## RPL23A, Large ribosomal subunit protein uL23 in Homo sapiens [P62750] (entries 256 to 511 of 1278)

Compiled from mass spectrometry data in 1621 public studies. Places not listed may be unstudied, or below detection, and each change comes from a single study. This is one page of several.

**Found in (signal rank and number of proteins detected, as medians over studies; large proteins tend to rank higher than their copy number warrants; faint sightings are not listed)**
articular chondrocytes [no. 210 of 4000 (2 studies, 170 to 250)]
HFF-1 cells [no. 230 of 4700 (4 studies, 93 to 270)]
liver metastasis [no. 290 of 7000 (1 study)]
LX-2 cells [no. 290 of 7300 (2 studies, 240 to 350)]
MIA PaCa-2 cells [no. 250 of 5200 (12 studies, middle half 170 to 360)]
blastocyst [no. 260 of 5800 (1 study)]
NT2 cells [no. 270 of 6100 (2 studies, 130 to 410)]
BJ-5ta cells [no. 280 of 6400 (1 study)]
JeKo-1 cells [no. 260 of 5500 (1 study)]
HepAD38 cells [no. 230 of 4400 (1 study)]
pelvis bone marrow [no. 260 of 5500 (1 study)]
induced hepatocytes [no. 270 of 5900 (1 study)]
OCI-AML5 cells [no. 270 of 5900 (1 study)]
SU-DIPGXIII cells [no. 180 of 2600 (1 study)]
OE19 cells [no. 200 of 3200 (1 study)]
CaOV3 cells [no. 250 of 5000 (1 study)]
ARPE-19 cells [no. 290 of 6600 (2 studies, 170 to 410)]
H4 neuroglioma cells [no. 210 of 3500 (1 study)]
ACHN cells [no. 210 of 3400 (1 study)]
low-grade serous ovarian carcinoma cell lines [no. 260 of 5500 (1 study)]
Burkitt lymphoma tumor [no. 250 of 4900 (1 study)]
HGEK-16 gingival keratinocytes (Homo sapiens with Aggregatibacter actinomycetemcomitans) [no. 210 of 3300 (1 study)]
T cells [no. 220 of 3700 (7 studies, 83 to 710)]
THP-1 macrophages (Homo sapiens with Vaccinia virus) [no. 310 of 7200 (1 study)]
SW1463 cells [no. 340 of 8600 (1 study)]
Panc-1 cells [no. 270 of 5600 (8 studies, middle half 210 to 330)]
OKF6/TERT1 cells [no. 230 of 4100 (1 study)]
CD4+CCR6+ T cells [no. 260 of 5000 (1 study)]
melanoma [no. 310 of 7300 (3 studies, 130 to 420)]
MDA-MB-415 cells [no. 230 of 4000 (1 study)]
MCF7 cells [no. 240 of 4200 (37 studies, middle half 180 to 280)]
SW620 cells [no. 260 of 5000 (6 studies, 72 to 750)]
MOLT-16 cells [no. 210 of 3400 (1 study)]
esophageal epithelium [no. 180 of 2500 (1 study)]
HFF-1 cells (Homo sapiens with Monkeypox virus) [no. 200 of 3000 (1 study)]
22Rv1 cells [no. 260 of 5100 (9 studies, middle half 190 to 320)]
pheochromocytoma cells [no. 220 of 3600 (1 study)]
AML blasts [no. 280 of 5800 (2 studies, 150 to 410)]
HGEK-16 gingival keratinocytes (Homo sapiens with Aggregatibacter aphrophilus) [no. 210 of 3300 (1 study)]
differentiated SH-SY5Y cells [no. 140 of 1300 (1 study)]
coronary artery endothelial cells [no. 230 of 3900 (4 studies, 58 to 1000)]
OVCAR-3 cells [no. 320 of 7300 (3 studies, 85 to 360)]
EOL-1 cells [no. 290 of 5900 (1 study)]
breast tumor [no. 210 of 3200 (9 studies, middle half 140 to 320)]
tumor [no. 300 of 6200 (1 study)]
SUP-T1 cells [no. 200 of 2700 (2 studies, 50 to 340)]
Huh7 cells (Homo sapiens with Dengue virus) [no. 160 of 1800 (1 study)]
mature monocyte-derived dendritic cells [no. 230 of 3800 (1 study)]
pancreatic islets [no. 260 of 4700 (3 studies, 120 to 300)]
NCI-H1975 cells [no. 280 of 5500 (2 studies, 120 to 450)]
N/TERT keratinocytes [no. 260 of 4700 (1 study)]
IMR-32 cells [no. 220 of 3200 (1 study)]
OV231 cells [no. 320 of 7200 (1 study)]
enteroids [no. 300 of 6300 (1 study)]
A549 cells (Homo sapiens with Simian adenovirus Y25 with Severe acute respiratory syndrome coronavirus 2) [no. 310 of 6400 (1 study)]
peripheral blood AML blasts [no. 280 of 5500 (1 study)]
HaCaT cells (Homo sapiens with Human alphaherpesvirus 1) [no. 290 of 5800 (1 study)]
H1975 cells [no. 210 of 3000 (1 study)]
MDA-MB-231 cells [no. 250 of 4100 (40 studies, middle half 180 to 440)]
SCC-25 cells [no. 220 of 3300 (1 study)]
C1R cells [no. 180 of 2200 (1 study)]
OVCAR-8 cells [no. 300 of 6000 (3 studies, 96 to 340)]
2102Ep cells [no. 220 of 3200 (1 study)]
D283 Med cells [no. 380 of 9600 (1 study)]
podocytes [no. 200 of 2700 (2 studies, 180 to 220)]
A549 cells (Homo sapiens with Severe acute respiratory syndrome coronavirus 2) [no. 250 of 4100 (4 studies, 120 to 450)]
anterior lens capsule [no. 290 of 5500 (1 study)]
MFM223 and MDA-MB-231 cells [no. 330 of 6900 (1 study)]
HFFF2 cells (Homo sapiens with Human betaherpesvirus 5) [no. 330 of 6800 (1 study)]
HK-2 cells [no. 270 of 4600 (2 studies, 150 to 400)]
iPSC-derived cardiac cells [no. 330 of 6800 (1 study)]
HFE145 cells [no. 200 of 2400 (1 study)]
KG-1 cells [no. 310 of 6000 (1 study)]
KCNR cells [no. 380 of 8700 (1 study)]
lung tumor [no. 280 of 4700 (5 studies, 150 to 1800)]
iPSC-derived myoblasts [no. 310 of 5700 (1 study)]
BT40 cells [no. 280 of 4600 (1 study)]
T2 cells [no. 280 of 4700 (1 study)]
THP-1 cells (Homo sapiens with Mycobacterium marinum) [no. 220 of 3100 (1 study)]
LUHMES cells [no. 280 of 4700 (2 studies, 140 to 410)]
naive T cells [no. 300 of 5400 (1 study)]
prostate cancer cells [no. 280 of 4500 (4 studies, 99 to 1000)]
skin tumor [no. 240 of 3500 (2 studies, 200 to 290)]
iPSC-derived neuronal cells [no. 360 of 7600 (1 study)]
patient-derived tumoroids [no. 340 of 6600 (1 study)]
SK-N-SH cells (Homo sapiens with West Nile virus) [no. 230 of 3200 (1 study)]
medulloblastoma tumor [no. 380 of 8300 (1 study)]
mature monocyte-derived dendritic cells (Homo sapiens with human herpesvirus 1) [no. 250 of 3800 (1 study)]
A431/CCKBR cells [no. 250 of 3500 (1 study)]
U2OS cells [no. 290 of 4800 (20 studies, middle half 190 to 670)]
SET-2 cells [no. 320 of 5900 (1 study)]
PLB-985 cells [no. 320 of 5900 (1 study)]
SNU-423 cells [no. 340 of 6600 (1 study)]
U251 cells [no. 310 of 5400 (3 studies, 110 to 310)]
jejunal enteroids [no. 340 of 6700 (1 study)]
bone marrow plasma cells [no. 290 of 4900 (2 studies, 290 to 300)]
Mono-Mac-6 cells [no. 320 of 6000 (1 study)]
THP-1 macrophages [no. 260 of 4000 (10 studies, middle half 200 to 300)]
Panc 10.05 cells [no. 310 of 5500 (1 study)]
kidney tubular epithelial cells [no. 400 of 9200 (1 study)]
SaOS-2 cells [no. 310 of 5400 (2 studies, 280 to 340)]
astrocytes [no. 290 of 4800 (2 studies, 250 to 340)]
myoblasts [no. 220 of 2700 (2 studies, 200 to 240)]
HBEC3-KT cells [no. 290 of 4600 (1 study)]
OMM2.3 cells [no. 240 of 3300 (1 study)]
lentoid bodies [no. 400 of 8700 (1 study)]
cartilage chondrocytes [no. 240 of 3100 (1 study)]
HSB-2 cells [no. 240 of 3300 (1 study)]
testicular peritubular cells [no. 220 of 2600 (2 studies, 160 to 260)]
iPSC-derived astrocytes [no. 350 of 6800 (4 studies, 77 to 930)]
dermal fibroblasts [no. 310 of 5300 (10 studies, middle half 210 to 380)]
LNCaP cells [no. 300 of 5000 (8 studies, middle half 230 to 400)]
HSC-6 cells [no. 240 of 3200 (1 study)]
cytotrophoblast progenitor cells [no. 230 of 2900 (1 study)]
PEO1 cells [no. 340 of 6300 (1 study)]
Caco-2 cells [no. 290 of 4500 (7 studies, 150 to 880)]
bone marrow [no. 270 of 3800 (2 studies, 100 to 430)]
ECRF24 cells [no. 250 of 3300 (1 study)]
monocyte-derived mature dendritic cells [no. 270 of 3900 (1 study)]
SIG-M5 cells [no. 330 of 5800 (1 study)]
UT-7 cells [no. 330 of 5900 (1 study)]
SK-OV-3 cells [no. 260 of 3400 (6 studies, 39 to 720)]
HL-60 cells [no. 300 of 4600 (6 studies, 38 to 350)]
naive B cells [no. 250 of 3300 (2 studies, 210 to 290)]
CD4+ T cells [no. 230 of 2700 (5 studies, 170 to 510)]
PL-21 cells [no. 340 of 5700 (1 study)]
HFFF-TERT fibroblasts (Homo sapiens with Human betaherpesvirus 5) [no. 370 of 7000 (2 studies, 290 to 460)]
myoblasts (Homo sapiens with Zika virus) [no. 260 of 3300 (1 study)]
frontal lobe [no. 240 of 3000 (1 study)]
dermal lymphatic endothelial cells [no. 300 of 4600 (1 study)]
iPSC-derived podocytes [no. 260 of 3400 (1 study)]
SUIT-2 cells [no. 220 of 2500 (1 study)]
LS1034 cells [no. 400 of 7900 (1 study)]
T24 cells [no. 300 of 4400 (4 studies, 150 to 410)]
MD55A3 cells [no. 390 of 7700 (1 study)]
fibroblasts (Homo sapiens with Human betaherpesvirus 5) [no. 370 of 6900 (1 study)]
trophectoderm stem cells [no. 250 of 3000 (1 study)]
exocrine pancreas parenchyma [no. 220 of 2500 (1 study)]
KG-1a cells [no. 350 of 6000 (1 study)]
hepatic stellate cells [no. 360 of 6400 (1 study)]
monocyte-derived mature dendritic cells (Homo sapiens with Human alphaherpesvirus 1) [no. 280 of 3900 (1 study)]
SK-N-SH cells (Homo sapiens with Japanese encephalitis virus) [no. 260 of 3200 (1 study)]
CHLA-266 cells [no. 240 of 2700 (1 study)]
T47D cells [no. 300 of 4300 (8 studies, middle half 130 to 440)]
mature monocyte-derived dendritic cells (Homo sapiens with human herpesvirus 2) [no. 280 of 3800 (1 study)]
H4 cells [no. 330 of 5100 (1 study)]
tonsil [no. 280 of 3600 (2 studies, 200 to 350)]
pericytes [no. 370 of 6500 (1 study)]
Huh7 cells (Homo sapiens with Poliovirus) [no. 200 of 1800 (1 study)]
H1688 cells [no. 220 of 2200 (1 study)]
epithelium overlying fibroblastic foci [no. 230 of 2500 (1 study)]
iPSC-derived endothelial cells [no. 380 of 6700 (1 study)]
A-498 cells [no. 340 of 5300 (2 studies, 260 to 420)]
iPSC-derived neurons [no. 380 of 6800 (6 studies, 29 to 3700)]
K029A cells [no. 380 of 6600 (1 study)]
patient-derived glioblastoma cells [no. 300 of 4100 (1 study)]
T-ALL cells [no. 320 of 4800 (2 studies, 100 to 550)]
A549 cells (Homo sapiens with Influenza B virus) [no. 340 of 5300 (1 study)]
MM.1S cells [no. 350 of 5600 (8 studies, middle half 210 to 600)]
Huh1 cells [no. 360 of 5900 (2 studies, 91 to 630)]
ovarian clear cell carcinoma cells [no. 370 of 6100 (1 study)]
iPSC-derived cardiomyocytes [no. 320 of 4600 (8 studies, middle half 150 to 430)]
proximal tubular epithelial cells [no. 380 of 6400 (1 study)]
skin fibroblasts [no. 300 of 3900 (10 studies, middle half 250 to 470)]
Huh-7 Lunet cells [no. 250 of 2700 (1 study)]
colon organoids [no. 280 of 3300 (3 studies, 83 to 340)]
MAST109 cells [no. 440 of 8700 (1 study)]
RPE1 cells [no. 260 of 3000 (5 studies, 180 to 420)]
neuroblastoma cells [no. 190 of 1600 (3 studies, 170 to 220)]
Kasumi-1 cells [no. 320 of 4500 (3 studies, 160 to 650)]
CD34+ hematopoietic stem/progenitor cells [no. 400 of 7000 (1 study)]
Calu-3 cells (Homo sapiens with Severe acute respiratory syndrome coronavirus 2) [no. 410 of 7400 (4 studies, 94 to 650)]
bone marrow mesenchymal stromal cells [no. 330 of 4800 (2 studies, 280 to 390)]
RPTEC/TERT1 cells [no. 280 of 3300 (2 studies, 220 to 340)]
UMRC-2 cells [no. 240 of 2400 (1 study)]
NBL-S cells [no. 300 of 3900 (1 study)]
NUGC-4 cells [no. 230 of 2300 (1 study)]
nasal epithelium ALI culture (Homo sapiens with Severe acute respiratory syndrome coronavirus 2) [no. 320 of 4300 (1 study)]
brainstem organoids [no. 270 of 3000 (1 study)]
keratinocytes [no. 310 of 4100 (6 studies, 57 to 880)]
Caki-1 cells [no. 230 of 2200 (3 studies, 100 to 320)]
NLF cells [no. 290 of 3600 (1 study)]
H226 cells [no. 280 of 3100 (1 study)]
CD4+ CAR-T cells [no. 350 of 5100 (1 study)]
SW48 cells [no. 290 of 3400 (1 study)]
HFFF2 cells [no. 410 of 6700 (1 study)]
esophagus [no. 260 of 2800 (6 studies, 130 to 550)]
A549 cells (Homo sapiens with Human adenovirus C serotype 5) [no. 370 of 5600 (1 study)]
CD34+ bone marrow cells [no. 320 of 4100 (1 study)]
SKM-1 cells [no. 390 of 6000 (1 study)]
DKFZ-BT66 cells [no. 380 of 5700 (1 study)]
HPDE cells [no. 250 of 2500 (1 study)]
AMO-1 cells [no. 320 of 3900 (2 studies, 240 to 390)]
HFFF-TERT fibroblasts (Homo sapiens with human cytomegalovirus) [no. 380 of 5800 (1 study)]
giant cell tumor of bone cells [no. 420 of 7000 (1 study)]
bronchial epithelial cells (Homo sapiens with Severe acute respiratory syndrome coronavirus 2) [no. 370 of 5400 (1 study)]
pancreatic cancer cell lines [no. 300 of 3500 (1 study)]
colorectal tumor [no. 320 of 4000 (5 studies, 150 to 950)]
peripheral blood leukemia cells [no. 380 of 5600 (3 studies, 290 to 400)]
skin-derived mast cells [no. 330 of 4100 (1 study)]
P12-ICHIKAWA cells [no. 300 of 3300 (1 study)]
epithelial cells [no. 270 of 2900 (1 study)]
CD3+ T cells [no. 290 of 3100 (1 study)]
monocyte-derived mature dendritic cells (Homo sapiens with Human alphaherpesvirus 2) [no. 320 of 3900 (1 study)]
synovial fibroblasts [no. 330 of 4100 (2 studies, 220 to 440)]
fibroblasts [no. 390 of 5700 (6 studies, 240 to 500)]
bone marrow mesenchymal stem cells [no. 330 of 4000 (3 studies, 39 to 590)]
OE33 cells [no. 350 of 4600 (2 studies, 240 to 460)]
Hs 578T cells [no. 390 of 5600 (2 studies, 270 to 510)]
PC-3 and PC-3M cells [no. 270 of 2600 (1 study)]
fibroblastic foci [no. 230 of 2000 (2 studies, 220 to 240)]
HMC3 cells [no. 470 of 8100 (2 studies, 410 to 530)]
colon [no. 310 of 3500 (10 studies, middle half 220 to 330)]
B cells [no. 280 of 2900 (3 studies, 56 to 1100)]
SK-N-SH cells [no. 300 of 3300 (1 study)]
HCT-15 cells [no. 400 of 5900 (2 studies, 32 to 770)]
Ewing sarcoma xenograft tumors (Homo sapiens with Mus musculus) [no. 390 of 5600 (1 study)]
Mast97 cells [no. 490 of 8700 (1 study)]
RD cells (Homo sapiens with Enterovirus A71) [no. 270 of 2600 (1 study)]
WPMY-1 cells [no. 290 of 3100 (1 study)]
HFFF-TERT fibroblasts (Homo sapiens with Vaccinia virus) [no. 440 of 6900 (2 studies, 350 to 530)]
MDA-MB-468 cells [no. 400 of 5600 (5 studies, 220 to 970)]
cancer-associated fibroblasts [no. 430 of 6700 (2 studies, 240 to 630)]
HaCaT cells [no. 250 of 2300 (10 studies, middle half 200 to 320)]
bile duct [no. 280 of 2800 (2 studies, 180 to 370)]
small airway [no. 270 of 2600 (1 study)]
GP2d cells [no. 420 of 6200 (1 study)]
bone marrow reticulocytes [no. 220 of 1700 (1 study)]
HFE cells [no. 220 of 1700 (1 study)]
CCRF-CEM cells [no. 320 of 3600 (1 study)]
MKN45 cells [no. 260 of 2400 (1 study)]
triple-negative breast cancer cells [no. 260 of 2300 (1 study)]
myotubes [no. 270 of 2500 (3 studies, 90 to 300)]
ME-1 cells [no. 410 of 5800 (1 study)]
granulosa cells [no. 340 of 4000 (4 studies, 49 to 660)]
adrenal gland [no. 430 of 6300 (3 studies, 200 to 450)]
bronchial epithelial cells (Homo sapiens with Severe acute respiratory syndrome-related coronavirus) [no. 400 of 5400 (1 study)]
fibroblasts (Homo sapiens with Murine respirovirus) [no. 470 of 7300 (1 study)]
metastatic pancreatic ductal adenocarcinoma tumor [no. 460 of 7000 (1 study)]
pericytes (Homo sapiens with Human immunodeficiency virus 1 with Severe acute respiratory syndrome coronavirus 2) [no. 440 of 6500 (1 study)]
meibomian gland carcinoma cells [no. 340 of 3800 (1 study)]
pericytes (Homo sapiens with Severe acute respiratory syndrome coronavirus 2) [no. 440 of 6500 (1 study)]
MCF7 and T47D cells [no. 470 of 7400 (1 study)]
RS4;11 cells [no. 420 of 5800 (1 study)]
mature scar [no. 210 of 1400 (1 study)]
SW480 and SW620 cells [no. 340 of 3700 (1 study)]
duodenum [no. 200 of 1300 (2 studies, 160 to 250)]
ML-2 cells [no. 420 of 5800 (1 study)]
pancreatic stroma [no. 250 of 2000 (1 study)]
BT-549 cells [no. 430 of 5900 (4 studies, 210 to 610)]
PL45 cells [no. 280 of 2500 (1 study)]
MRC-5 cells (Homo sapiens with Simian adenovirus Y25 with Severe acute respiratory syndrome coronavirus 2) [no. 430 of 5900 (1 study)]
intervertebral disc [no. 210 of 1400 (1 study)]
451Lu cells [no. 350 of 4000 (1 study)]
pelvis [no. 420 of 5400 (1 study)]
QBI-293 cells [no. 470 of 7000 (1 study)]